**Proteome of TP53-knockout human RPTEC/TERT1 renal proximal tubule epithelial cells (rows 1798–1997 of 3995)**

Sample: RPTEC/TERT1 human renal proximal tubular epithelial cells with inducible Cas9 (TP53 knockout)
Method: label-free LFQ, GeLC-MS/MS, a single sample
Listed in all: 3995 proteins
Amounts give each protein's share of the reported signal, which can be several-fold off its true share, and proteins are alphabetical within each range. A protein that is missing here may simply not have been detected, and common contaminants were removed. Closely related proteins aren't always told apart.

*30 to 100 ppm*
ABHD14B, Putative protein-lysine deacylase ABHD14B
ACADM, Medium-chain specific acyl-CoA dehydrogenase, mitochondrial
ADRM1, Proteasomal ubiquitin receptor ADRM1
AK1, Adenylate kinase isoenzyme 1
ARL3, ADP-ribosylation factor-like protein 3
ARPP19, cAMP-regulated phosphoprotein 19
ATP6V1C1/ATP6V1C2, V-type proton ATPase subunit C 1
BCAT2, Branched-chain-amino-acid aminotransferase, mitochondrial
BCCIP, BRCA2 and CDKN1A-interacting protein
BPNT1, 3'(2'),5'-bisphosphate nucleotidase 1
CAMK2D, Calcium/calmodulin-dependent protein kinase type II subunit delta
CARM1, Histone-arginine methyltransferase CARM1
CELF1/CELF2, CUGBP Elav-like family member 1
COPS8, COP9 signalosome complex subunit 8
CORO7/PAM16, Coronin-7
COX20, Cytochrome c oxidase assembly protein COX20, mitochondrial
CTSS, Cathepsin S
CTTNBP2NL, CTTNBP2 N-terminal-like protein
DCTN3, Dynactin subunit 3
DCTN4, Dynactin subunit 4
DDX39A, ATP-dependent RNA helicase DDX39A
DDX47, Probable ATP-dependent RNA helicase DDX47
DNTTIP2, Deoxynucleotidyltransferase terminal-interacting protein 2
DTD1, D-aminoacyl-tRNA deacylase 1
DTX3L, E3 ubiquitin-protein ligase DTX3L
EPS15, Epidermal growth factor receptor substrate 15
EXOSC6, Exosome complex component MTR3
FAM3C, Protein FAM3C
GALNT2, Polypeptide N-acetylgalactosaminyltransferase 2
GRWD1, Glutamate-rich WD repeat-containing protein 1
GYS1/GYS2, Glycogen [starch] synthase, muscle
HACD3, Very-long-chain (3R)-3-hydroxyacyl-CoA dehydratase 3
HDAC1, Histone deacetylase 1
HDHD5, Haloacid dehalogenase-like hydrolase domain-containing 5
HERC4, Probable E3 ubiquitin-protein ligase HERC4
HINT2, Adenosine 5'-monophosphoramidase HINT2
HSDL2, Hydroxysteroid dehydrogenase-like protein 2
HSPBP1, Hsp70-binding protein 1
IST1, IST1 homolog
MAN2B1, Lysosomal alpha-mannosidase
MAP1S, Microtubule-associated protein 1S
MCMBP, Mini-chromosome maintenance complex-binding protein
METAP1, Methionine aminopeptidase 1
MGLL, Monoglyceride lipase
MIA3, Transport and Golgi organization protein 1 homolog
MRC2, C-type mannose receptor 2
MRPL13, Large ribosomal subunit protein uL13m
MRPL14, Large ribosomal subunit protein uL14m
MRPS22, Small ribosomal subunit protein mS22
NDUFB8, NADH dehydrogenase [ubiquinone] 1 beta subcomplex subunit 8, mitochondrial
NDUFV2, NADH dehydrogenase [ubiquinone] flavoprotein 2, mitochondrial
NDUFV3, NADH dehydrogenase [ubiquinone] flavoprotein 3, mitochondrial
NRDC, Nardilysin
NUP37, Nucleoporin Nup37
NUP43, Nucleoporin Nup43
NUP62, Nuclear pore glycoprotein p62
OGFR, Opioid growth factor receptor
OSTF1, Osteoclast-stimulating factor 1
PARD3, Partitioning defective 3 homolog
PHLDB1, Pleckstrin homology-like domain family B member 1
PLPBP, Pyridoxal phosphate homeostasis protein
POLE3, DNA polymerase epsilon subunit 3
PON2, Serum paraoxonase/arylesterase 2
POP1, Ribonucleases P/MRP protein subunit POP1
PPIF, Peptidyl-prolyl cis-trans isomerase F, mitochondrial
PPM1B, Protein phosphatase 1B
PPP1R7, Protein phosphatase 1 regulatory subunit 7
PSMB9, Proteasome subunit beta type-9
QDPR, Dihydropteridine reductase
SACS, Sacsin
SEC24D, Protein transport protein Sec24D
SELENOH, Selenoprotein H
SKIC8, Superkiller complex protein 8
SMARCE1, SWI/SNF-related matrix-associated actin-dependent regulator of chromatin subfamily E member 1
SRRM1, Serine/arginine repetitive matrix protein 1
SSR3, Translocon-associated protein subunit gamma
STRN3, Striatin-3
SUN1, SUN domain-containing protein 1
SUPT6H, Transcription elongation factor SPT6
SYNJ2, Synaptojanin-2
SYPL1, Synaptophysin-like protein 1
TIAL1, Nucleolysin TIAR
TIPRL, TIP41-like protein
TM9SF2, Transmembrane 9 superfamily member 2
TOP2B, DNA topoisomerase 2-beta
TSG101, Tumor susceptibility gene 101 protein
TTN, Titin
TXNDC9, Thioredoxin domain-containing protein 9
UBE2C, Ubiquitin-conjugating enzyme E2 C
UFC1, Ubiquitin-fold modifier-conjugating enzyme 1
VAV2, Guanine nucleotide exchange factor VAV2
VPS4A, Vacuolar protein sorting-associated protein 4A
WDHD1, WD repeat and HMG-box DNA-binding protein 1
XAB2, Pre-mRNA-splicing factor SYF1
YES1/FYN/LCK, Tyrosine-protein kinase Yes
ZNF326, DBIRD complex subunit ZNF326

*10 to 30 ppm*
ABI1, Abl interactor 1
ACOX3, Peroxisomal acyl-coenzyme A oxidase 3
ALDH1A1, Aldehyde dehydrogenase 1A1
AP3S1, AP-3 complex subunit sigma-1
ATP5MK, ATP synthase F(0) complex subunit k, mitochondrial
BCL2L2, Bcl-2-like protein 2
BLMH, Bleomycin hydrolase
BUD31, Protein BUD31 homolog
CASK, Peripheral plasma membrane protein CASK
CCDC22, Coiled-coil domain-containing protein 22
CCDC86, Coiled-coil domain-containing protein 86
CCNB1, G2/mitotic-specific cyclin-B1
CDC20, Cell division cycle protein 20 homolog
CDKN2AIP, CDKN2A-interacting protein
CHP1, Calcineurin B homologous protein 1
COBLL1, Cordon-bleu protein-like 1
CSTF2, Cleavage stimulation factor subunit 2
CUL4A, Cullin-4A
CUTA, Protein CutA
CZIB, CXXC motif containing zinc binding protein
DDX18, ATP-dependent RNA helicase DDX18
DDX24, ATP-dependent RNA helicase DDX24
DLGAP5, Disks large-associated protein 5
ERLIN1/ERLIN2, Erlin-1
ERMP1, Endoplasmic reticulum metallopeptidase 1
FAM114A1, Protein NOXP20
FAM98B, Protein FAM98B
FKBP9/FKBP9P1, Peptidyl-prolyl cis-trans isomerase FKBP9
FN3KRP, Ketosamine-3-kinase
FOXK1, Forkhead box protein K1
FUCA1, Tissue alpha-L-fucosidase
GALNT7, N-acetylgalactosaminyltransferase 7
GATAD2A, Transcriptional repressor p66-alpha
GGCT, Gamma-glutamylcyclotransferase
GJA1, Gap junction alpha-1 protein
GMPR2, GMP reductase 2
H1-3, Histone H1.3
ITCH, E3 ubiquitin-protein ligase Itchy homolog
KIF13B, Kinesin-like protein KIF13B
KIF4A/KIF4B, Chromosome-associated kinesin KIF4A
LAMTOR5, Ragulator complex protein LAMTOR5
LRRN4, Leucine-rich repeat neuronal protein 4
LSM6, U6 snRNA-associated Sm-like protein LSm6
LYPLA2, Acyl-protein thioesterase 2
MAGED2/TRO, Melanoma-associated antigen D2
MDC1, Mediator of DNA damage checkpoint protein 1
MRPL17, Large ribosomal subunit protein bL17m
MRPS18B, Small ribosomal subunit protein mS40
MRPS31, Small ribosomal subunit protein mS31
NAE1, NEDD8-activating enzyme E1 regulatory subunit
NDC80, Kinetochore protein NDC80 homolog
NDUFB9, NADH dehydrogenase [ubiquinone] 1 beta subcomplex subunit 9
NECAP2, Adaptin ear-binding coat-associated protein 2
NF2, Merlin
NLN, Neurolysin, mitochondrial
NUP160, Nuclear pore complex protein Nup160
NUP54, Nucleoporin p54
PAPSS1, Bifunctional 3'-phosphoadenosine 5'-phosphosulfate synthase 1
PBDC1, Protein PBDC1
PELP1, Proline-, glutamic acid- and leucine-rich protein 1
PLBD2, Putative phospholipase B-like 2
PLCB3, 1-phosphatidylinositol 4,5-bisphosphate phosphodiesterase beta-3
POLR1A, DNA-directed RNA polymerase I subunit RPA1
POLR1B, DNA-directed RNA polymerase I subunit RPA2
POLR2A, DNA-directed RNA polymerase II subunit RPB1
PPAT, Amidophosphoribosyltransferase
PRKAA1, 5'-AMP-activated protein kinase catalytic subunit alpha-1
PTGFRN, Prostaglandin F2 receptor negative regulator
PTPRJ, Receptor-type tyrosine-protein phosphatase eta
PURA, Transcriptional activator protein Pur-alpha
PURB/PURG, Transcriptional regulator protein Pur-beta
RAB13, Ras-related protein Rab-13
RAB34, Ras-related protein Rab-34
RAD51, DNA repair protein RAD51 homolog 1
RALB, Ras-related protein Ral-B
RANBP3, Ran-binding protein 3
RBM17, Splicing factor 45
RTF1, RNA polymerase-associated protein RTF1 homolog
SAMM50, Sorting and assembly machinery component 50 homolog
SCAMP2, Secretory carrier-associated membrane protein 2
SEC63, Translocation protein SEC63 homolog
SEH1L, Nucleoporin SEH1
SIPA1L3, Signal-induced proliferation-associated 1-like protein 3
SLC25A1, Tricarboxylate transport protein, mitochondrial
SNTB1, Beta-1-syntrophin
STX4, Syntaxin-4
TBC1D5, TBC1 domain family member 5
TCAF1, TRPM8 channel-associated factor 1
TOLLIP, Toll-interacting protein
TOMM40, Mitochondrial import receptor subunit TOM40 homolog
TRIM16/TRIM16L, Tripartite motif-containing protein 16
TRIP12, E3 ubiquitin-protein ligase TRIP12
TRIP13, Pachytene checkpoint protein 2 homolog
TSFM, Elongation factor Ts, mitochondrial
TYMS, Thymidylate synthase
UBL4A, Ubiquitin-like protein 4A
UCK2/UCK1, Uridine-cytidine kinase 2
UQCRB, Cytochrome b-c1 complex subunit 7
UQCRH/UQCRHL, Cytochrome b-c1 complex subunit 6, mitochondrial
UTP14A/UTP14C, U3 small nucleolar RNA-associated protein 14 homolog A
WASHC5, WASH complex subunit 5
WDR77, Methylosome protein WDR77
XPNPEP1, Xaa-Pro aminopeptidase 1
YKT6, Synaptobrevin homolog YKT6